## Homo sapiens EIF4G1 (Eukaryotic translation initiation factor 4 gamma 1) (entries 1 to 272 of 1361)

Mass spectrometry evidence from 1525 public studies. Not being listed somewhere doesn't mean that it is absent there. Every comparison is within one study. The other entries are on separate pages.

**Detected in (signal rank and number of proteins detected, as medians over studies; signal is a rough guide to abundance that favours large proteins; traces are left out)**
- OCI-Ly1 cells  rank 28 of 7900 (1 study)
- cultured breast cell line  rank 52 of 6900 (1 study)
- MCF7 and T47D cells  rank 55 of 7400 (1 study)
- giant cell tumor of bone cells  rank 55 of 7000 (1 study)
- JJN-3 cells  rank 63 of 8400 (1 study)
- NCI-H1568 cells  rank 60 of 7200 (1 study)
- 293T cells (Homo sapiens with Severe acute respiratory syndrome coronavirus 2)  rank 63 of 7600 (1 study)
- ovarian clear cell carcinoma cells  rank 58 of 6100 (1 study)
- mammary epithelial and breast cancer cell lines  rank 49 of 4300 (1 study)
- CHME3 cells  rank 48 of 3800 (1 study)
- KM12L4a cells  rank 62 of 5600 (1 study)
- urothelial cells  rank 72 of 7500 (1 study)
- osteosarcoma cells  rank 70 of 7100 (1 study)
- GP2d cells  rank 67 of 6200 (1 study)
- urothelial cells (Homo sapiens with BK polyomavirus)  rank 75 of 7500 (1 study)
- NCI-H929 cells  rank 82 of 8500 (1 study)
- renal proximal tubular epithelial cells (Homo sapiens with BK polyomavirus)  rank 80 of 7500 (1 study)
- renal proximal tubular epithelial cells  rank 81 of 7500 (1 study)
- fibroblasts (Homo sapiens with human cytomegalovirus)  rank 80 of 6600 (1 study)
- HFFF-TERT fibroblasts (Homo sapiens with Human betaherpesvirus 5)  rank 84 of 7000 (2 studies, 68 to 99)
- MRC-5 cells (Homo sapiens with Simian adenovirus Y25 with Severe acute respiratory syndrome coronavirus 2)  rank 77 of 5900 (1 study)
- low-grade serous ovarian cancer cells  rank 60 of 3400 (1 study)
- HFFF2 cells (Homo sapiens with Human betaherpesvirus 5)  rank 88 of 6800 (1 study)
- RD cells (Homo sapiens with Enterovirus A71)  rank 55 of 2600 (1 study)
- 1BR3-hTERT cells  rank 96 of 7400 (1 study)
- Huh7 cells (Homo sapiens with SARS coronavirus)  rank 93 of 6500 (1 study)
- MEL202 R625G-DEG cells  rank 100 of 7900 (1 study)
- SCC13 cells  rank 78 of 4400 (1 study)
- RC-K8 cells  rank 100 of 7800 (1 study)
- kidney tubular epithelial cells  rank 120 of 9200 (1 study)
- pericytes (Homo sapiens with Human immunodeficiency virus 1 with Severe acute respiratory syndrome coronavirus 2)  rank 100 of 6500 (1 study)
- cancer cell lines  rank 110 of 7300 (1 study)
- KBM-7 cells  rank 110 of 7500 (1 study)
- fibroblasts (Homo sapiens with Murine respirovirus)  rank 110 of 7300 (1 study)
- LM2 cells  rank 120 of 7400 (1 study)
- pericytes (Homo sapiens with Severe acute respiratory syndrome coronavirus 2)  rank 110 of 6500 (1 study)
- embryoid bodies  rank 120 of 7200 (1 study)
- HaCaT cells (Homo sapiens with Human alphaherpesvirus 1)  rank 110 of 5800 (1 study)
- 1321N1 cells  rank 150 of 11000 (1 study)
- SNU-C5 cells (Homo sapiens with Escherichia coli)  rank 140 of 9100 (1 study)
- Huh7 cells (Homo sapiens with Severe acute respiratory syndrome coronavirus 2)  rank 110 of 5900 (2 studies, 90 to 130)
- A549 cells (Homo sapiens with Simian adenovirus Y25 with Severe acute respiratory syndrome coronavirus 2)  rank 120 of 6400 (1 study)
- LS180 cells  rank 160 of 11000 (1 study)
- OKF6/TERT1 cells  rank 97 of 4100 (1 study)
- fibroblasts (Homo sapiens with Human betaherpesvirus 5)  rank 120 of 6900 (1 study)
- Expi293F cells  rank 88 of 3400 (1 study)
- Hs 578T cells  rank 110 of 5600 (2 studies, 51 to 180)
- ABC-1 cells  rank 88 of 3300 (1 study)
- stem cell-derived cerebral organoids  rank 120 of 5600 (1 study)
- KMS-34 cells  rank 110 of 4700 (1 study)
- osteoblasts  rank 130 of 7100 (1 study)
- LNCaP AI cells  rank 130 of 6700 (1 study)
- OECM-1 cells  rank 130 of 6700 (1 study)
- GSC456 glioblastoma stem cells  rank 140 of 7000 (1 study)
- TIG-3 cells  rank 130 of 6700 (1 study)
- SW480 and SW620 cells  rank 98 of 3700 (1 study)
- bone marrow reticulocytes  rank 68 of 1700 (1 study)
- AC16 cells (Homo sapiens with Severe acute respiratory syndrome coronavirus 2)  rank 110 of 4400 (1 study)
- A549-hACE2 cells  rank 130 of 6700 (1 study)
- pericytes  rank 130 of 6500 (1 study)
- DKFZ-BT66 cells  rank 130 of 5700 (1 study)
- OCI-AML2 cells  rank 130 of 6100 (1 study)
- SNU-C5 cells  rank 150 of 8000 (1 study)
- HCCLM3 cells  rank 130 of 5800 (1 study)
- MDA-MB-231-LM2 cells  rank 130 of 5600 (1 study)
- HFFF-TERT fibroblasts (Homo sapiens with Vaccinia virus)  rank 140 of 6900 (2 studies, 93 to 190)
- HFFF-TERT fibroblasts  rank 140 of 6900 (2 studies, 93 to 190)
- SK-N-SH cells (Homo sapiens with Severe acute respiratory syndrome coronavirus 2)  rank 120 of 4600 (1 study)
- HK-2 cells (Homo sapiens with Severe acute respiratory syndrome coronavirus 2)  rank 110 of 4300 (1 study)
- A549-hACE2 cells (Homo sapiens with Severe acute respiratory syndrome coronavirus 2)  rank 140 of 6700 (1 study)
- SKM-1 cells  rank 130 of 6000 (1 study)
- MM6 cells  rank 130 of 5900 (1 study)
- K029A cells  rank 140 of 6600 (1 study)
- Huh7 cells (Homo sapiens with MERS coronavirus)  rank 140 of 6900 (1 study)
- A431/CCKBR cells  rank 100 of 3500 (1 study)
- BT-549 cells  rank 140 of 5900 (4 studies, 68 to 450)
- urothelial tumoroids  rank 110 of 3800 (1 study)
- lymphoblastoid cells  rank 110 of 3600 (2 studies, 76 to 140)
- MDA-MB-468 cells  rank 140 of 5600 (5 studies, 120 to 220)
- GAMG cells  rank 150 of 7000 (2 studies, 130 to 170)
- Patu-T cells  rank 97 of 2800 (1 study)
- iPSC-derived retinal pigment epithelium  rank 170 of 7600 (1 study)
- gastric cancer cell lines  rank 170 of 7500 (1 study)
- C-28/I2 cells  rank 120 of 3800 (1 study)
- pancreatic cancer cell lines  rank 120 of 3500 (1 study)
- ERα-CALUX cells  rank 140 of 4700 (1 study)
- THP-1 macrophages (Homo sapiens with Vaccinia virus)  rank 170 of 7200 (1 study)
- SiHa cells (Homo sapiens with Human papillomavirus type 16)  rank 130 of 3900 (1 study)
- KM12 cells  rank 150 of 5500 (2 studies, 110 to 200)
- luminal progenitor cells  rank 160 of 5800 (1 study)
- SQ20B cells  rank 120 of 3200 (1 study)
- urothelial tumor cells  rank 130 of 3700 (1 study)
- UM-UC-3 cells  rank 130 of 4100 (2 studies, 120 to 150)
- A-498 cells  rank 150 of 5300 (2 studies, 94 to 210)
- HEL92.1.7 cells  rank 160 of 5800 (1 study)
- JSQ-3 cells  rank 120 of 3300 (1 study)
- PL-21 cells  rank 160 of 5700 (1 study)
- A673 cells  rank 160 of 5900 (2 studies, 91 to 240)
- Ewing sarcoma xenograft tumors (Homo sapiens with Mus musculus)  rank 160 of 5600 (1 study)
- RERF-LC-KJ cells  rank 120 of 3300 (1 study)
- NT2-D1 cells  rank 150 of 4800 (1 study)
- SCC61 cells  rank 120 of 3300 (1 study)
- U1 cells (Homo sapiens with Human immunodeficiency virus 1)  rank 180 of 6400 (1 study)
- valve interstitial cells  rank 200 of 7600 (1 study)
- HEK293T cells (Homo sapiens with Human immunodeficiency virus 1)  rank 64 of 800 (1 study)
- HFFF2 cells  rank 190 of 6700 (1 study)
- SW1710 cells  rank 120 of 2500 (1 study)
- HUVEC-CS cells  rank 180 of 5900 (1 study)
- low-grade serous ovarian carcinoma cell lines  rank 170 of 5500 (1 study)
- 293T cells  rank 170 of 5400 (2 studies, 65 to 280)
- WM239A cells  rank 200 of 7200 (1 study)
- LNCaP cells  rank 180 of 6000 (7 studies, 80 to 600)
- SKOV3-IP1 cells  rank 190 of 6300 (1 study)
- SNU-423 cells  rank 200 of 6600 (1 study)
- breast cell lines  rank 120 of 2300 (1 study)
- cultured cancer cells  rank 220 of 8300 (1 study)
- OCI-AML5 cells  rank 190 of 5900 (1 study)
- Caco-2 cells (Homo sapiens with Severe acute respiratory syndrome coronavirus 2)  rank 180 of 5100 (4 studies, 130 to 250)
- Mono-Mac-6 cells  rank 190 of 6000 (1 study)
- N/TERT keratinocytes  rank 170 of 4700 (1 study)
- HBEC3-KT cells  rank 170 of 4600 (1 study)
- UT-7 cells  rank 190 of 5900 (1 study)
- SET-2 cells  rank 200 of 5900 (1 study)
- SU.86.86 cells  rank 230 of 7900 (1 study)
- HFFF-TERT fibroblasts (Homo sapiens with human cytomegalovirus)  rank 200 of 5800 (1 study)
- HLE-B3 cells  rank 180 of 4600 (1 study)
- A549-ACE2 cells (Homo sapiens with Severe acute respiratory syndrome coronavirus 2)  rank 200 of 5700 (3 studies, 150 to 570)
- SIG-M5 cells  rank 200 of 5800 (1 study)
- A549-ACE2 cells  rank 200 of 5700 (3 studies, 130 to 570)
- tumor  rank 210 of 6200 (1 study)
- KG-1 cells  rank 210 of 6000 (1 study)
- naive pluripotent stem cells  rank 180 of 4300 (1 study)
- bronchial epithelial cells (Homo sapiens with Severe acute respiratory syndrome-related coronavirus)  rank 200 of 5400 (1 study)
- KG-1a cells  rank 210 of 6000 (1 study)
- A549 cells (Homo sapiens with Human adenovirus C serotype 5)  rank 200 of 5600 (1 study)
- SD-1 cells  rank 210 of 5700 (1 study)
- dermal lymphatic endothelial cells  rank 190 of 4600 (1 study)
- H9 embryonic stem cells  rank 180 of 4600 (1 study)
- Hep3B2.1-7 cells  rank 220 of 6600 (1 study)
- KM12SM cells  rank 230 of 6700 (1 study)
- MOLT-4 cells  rank 210 of 5600 (2 studies, 110 to 300)
- tumor pericytes  rank 210 of 5600 (1 study)
- bronchial epithelial cells (Homo sapiens with Severe acute respiratory syndrome coronavirus 2)  rank 200 of 5400 (1 study)
- U937 cells  rank 200 of 5400 (6 studies, 74 to 1700)
- D283 Med cells  rank 280 of 9600 (1 study)
- HCT116 cells  rank 210 of 5300 (33 studies, middle half 140 to 260)
- astrocytes (Homo sapiens with Severe acute respiratory syndrome coronavirus 2)  rank 210 of 5600 (1 study)
- HEK293 Flp-In cells  rank 260 of 8400 (1 study)
- liver sinusoidal endothelial cells  rank 240 of 6800 (1 study)
- RKO cells  rank 210 of 5200 (9 studies, middle half 170 to 230)
- HPNE cells  rank 200 of 4900 (1 study)
- iPSC-derived neural cells  rank 260 of 8300 (1 study)
- EOL-1 cells  rank 220 of 5900 (1 study)
- SW1990 cells  rank 240 of 7000 (1 study)
- PNT1A cells  rank 210 of 5300 (1 study)
- hTERT RPE-1 cells  rank 240 of 7100 (3 studies, 100 to 350)
- BJ-5ta cells  rank 230 of 6400 (1 study)
- Flp-In 293 cells  rank 260 of 7700 (1 study)
- HFF-1 cells (Homo sapiens with Human betaherpesvirus 5)  rank 210 of 5100 (1 study)
- WPMY-1 cells  rank 160 of 3100 (1 study)
- NCM460 cells  rank 110 of 1300 (1 study)
- SK-MEL-28 cells  rank 250 of 7000 (2 studies, 160 to 340)
- mesangial cells  rank 250 of 6800 (1 study)
- RS4;11 cells  rank 230 of 5800 (1 study)
- ML-2 cells  rank 230 of 5800 (1 study)
- lymphoma cell lines  rank 290 of 9100 (1 study)
- A549 cells (Homo sapiens with Influenza B virus)  rank 220 of 5300 (1 study)
- meibomian gland carcinoma cells  rank 190 of 3800 (1 study)
- HFE145 cells  rank 150 of 2400 (1 study)
- OE33 cells  rank 210 of 4600 (2 studies, 140 to 270)
- PLB-985 cells  rank 240 of 5900 (1 study)
- NB1 cells  rank 280 of 8300 (2 studies, 92 to 470)
- endothelial cells  rank 200 of 4300 (1 study)
- NCI-H838 cells  rank 180 of 3100 (1 study)
- Caco-2 cells  rank 210 of 4500 (7 studies, 78 to 520)
- VCaP cells  rank 250 of 6300 (2 studies, 180 to 320)
- astrocytes (Homo sapiens with Human immunodeficiency virus 1 with Severe acute respiratory syndrome coronavirus 2)  rank 240 of 5600 (1 study)
- HT-1080 cells  rank 230 of 5000 (5 studies, 92 to 470)
- H1792 cells  rank 170 of 2900 (1 study)
- EGI-1 cells  rank 240 of 5800 (1 study)
- pancreatic neuroendocrine neoplasm  rank 270 of 7000 (1 study)
- MDA-MB-231 cells  rank 210 of 4100 (38 studies, middle half 120 to 500)
- U251 cells  rank 240 of 5400 (3 studies, 140 to 370)
- cholangiocytes  rank 280 of 7500 (1 study)
- HEK293T cells (Homo sapiens with Human immunodeficiency virus 2)  rank 94 of 820 (1 study)
- bronchial epithelial cells  rank 200 of 3700 (3 studies, 170 to 430)
- bladder cancer cell lines  rank 230 of 4900 (1 study)
- KYSE-270 cells  rank 300 of 8300 (1 study)
- iPSC-derived myoblasts  rank 250 of 5700 (1 study)
- LM3 cells  rank 240 of 5300 (1 study)
- Kasumi-1 cells  rank 240 of 5000 (2 studies, 170 to 300)
- iPS cells  rank 200 of 3400 (5 studies, 110 to 440)
- H1299 cells  rank 290 of 7300 (3 studies, 230 to 1200)
- iPSC-derived neuronal cells  rank 300 of 7600 (1 study)
- embryonic stem cells  rank 280 of 7100 (6 studies, 59 to 800)
- mesenchymal stem cells  rank 240 of 4800 (4 studies, 170 to 1000)
- HPDE cells  rank 170 of 2500 (1 study)
- SW480 cells  rank 280 of 6500 (9 studies, middle half 150 to 400)
- SW48 cells  rank 200 of 3400 (1 study)
- NT2 cells  rank 270 of 6100 (2 studies, 160 to 380)
- induced pluripotent stem cells  rank 290 of 7000 (20 studies, middle half 250 to 380)
- Calu-3 cells (Homo sapiens with Severe acute respiratory syndrome coronavirus 2)  rank 300 of 7400 (4 studies, 90 to 470)
- Flp-In T-REx 293 cells  rank 320 of 8300 (1 study)
- Ewing sarcoma cells  rank 300 of 7300 (1 study)
- MNT-1 cells  rank 260 of 5800 (2 studies, 110 to 420)
- retinal pigment epithelium  rank 290 of 7100 (1 study)
- H226 cells  rank 200 of 3100 (1 study)
- lentoid bodies  rank 330 of 8700 (1 study)
- T-REx-293 cells  rank 300 of 7100 (2 studies, 120 to 480)
- Panc-1 cells  rank 270 of 5600 (8 studies, middle half 240 to 360)
- SEM cells  rank 320 of 8100 (1 study)
- SK-BR-3 cells  rank 270 of 5600 (3 studies, 120 to 460)
- pleura  rank 270 of 5500 (1 study)
- Panc 10.05 cells  rank 270 of 5500 (1 study)
- ECRF24 cells  rank 210 of 3300 (1 study)
- MD55A3 cells  rank 320 of 7700 (1 study)
- MRC-5 cells  rank 220 of 3500 (3 studies, 84 to 730)
- JeKo-1 cells  rank 270 of 5500 (1 study)
- HEK293T cells  rank 260 of 4900 (49 studies, middle half 130 to 460)
- TT cells  rank 330 of 8100 (1 study)
- KM12C cells  rank 300 of 6800 (1 study)
- C1R cells  rank 170 of 2200 (1 study)
- HAP1 cells  rank 310 of 7100 (11 studies, middle half 190 to 460)
- bone marrow stromal stem cells  rank 220 of 3700 (1 study)
- BT-474 cells  rank 280 of 5800 (4 studies, 53 to 440)
- WI-38 cells  rank 190 of 2500 (1 study)
- DKFZ-BT40 cells  rank 280 of 5600 (1 study)
- SeAx cells  rank 220 of 3500 (1 study)
- Huh7 cells  rank 310 of 6500 (14 studies, middle half 160 to 630)
- LNCaP-abl cells  rank 160 of 1900 (1 study)
- NCI-H1975 cells  rank 280 of 5500 (2 studies, 170 to 390)
- NCI-H1650 cells  rank 220 of 3300 (1 study)
- BT-20 cells  rank 300 of 6000 (2 studies, 62 to 530)
- WM-266-4 cells  rank 190 of 2500 (1 study)
- myoblasts (Homo sapiens with Zika virus)  rank 220 of 3300 (1 study)
- Calu-3 cells  rank 330 of 7400 (2 studies, 220 to 450)
- SW620 cells  rank 270 of 5000 (6 studies, 180 to 730)
- THP-1 cells (Homo sapiens with Semliki Forest virus)  rank 270 of 4900 (1 study)
- BLM cells  rank 340 of 7700 (1 study)
- aortic smooth muscle cells  rank 290 of 5300 (1 study)
- T47D cells  rank 260 of 4300 (8 studies, middle half 72 to 420)
- CHP-212 cells  rank 180 of 1900 (1 study)
- A549 cells (Homo sapiens with Influenza A virus)  rank 340 of 7100 (4 studies, 260 to 620)
- U2OS cells  rank 280 of 4800 (20 studies, middle half 130 to 380)
- 92-1 cells  rank 220 of 2900 (1 study)
- H4 neuroglioma cells  rank 240 of 3500 (1 study)
- SK-N-BE(2) cells (Homo sapiens with Human alphaherpesvirus 3)  rank 300 of 5600 (1 study)
- exocrine pancreas parenchyma  rank 200 of 2500 (1 study)
- A549 cells (Homo sapiens with Severe acute respiratory syndrome coronavirus 2)  rank 260 of 4100 (4 studies, 140 to 900)
- H292 cells  rank 170 of 1700 (1 study)
- placenta barrier model  rank 340 of 7000 (1 study)
- hepatic stellate cells  rank 330 of 6400 (1 study)
- trophoblast stem cells  rank 300 of 5200 (2 studies, 150 to 450)
- hESC-derived organoids  rank 350 of 7200 (1 study)
- 451Lu cells  rank 260 of 4000 (1 study)
- brain microvascular endothelial cells  rank 290 of 4900 (5 studies, 270 to 420)
- HPAF-II cells  rank 220 of 2700 (3 studies, 200 to 280)
- A549 cells  rank 330 of 6200 (33 studies, middle half 230 to 530)
- enteroids  rank 340 of 6300 (1 study)
- ACHN cells  rank 250 of 3400 (1 study)
- RPE1 cells  rank 230 of 3000 (5 studies, 120 to 650)
- HEK293 cells  rank 320 of 5500 (51 studies, middle half 190 to 460)
- pancreatic islets  rank 290 of 4700 (3 studies, 190 to 950)
- HEL cells  rank 320 of 5500 (1 study)
- ovarian carcinoma  rank 280 of 4400 (1 study)
- dental pulp stem cells  rank 280 of 4400 (1 study)
- HEK293A cells  rank 280 of 4400 (1 study)
- LS174T cells  rank 300 of 4700 (2 studies, 150 to 450)
- trophectoderm stem cells  rank 240 of 3000 (1 study)
- Burkitt lymphoma tumor  rank 300 of 4900 (1 study)
- THP-1 cells  rank 290 of 4400 (19 studies, middle half 200 to 480)
- dermal microvascular endothelial cells  rank 360 of 6700 (2 studies, 99 to 620)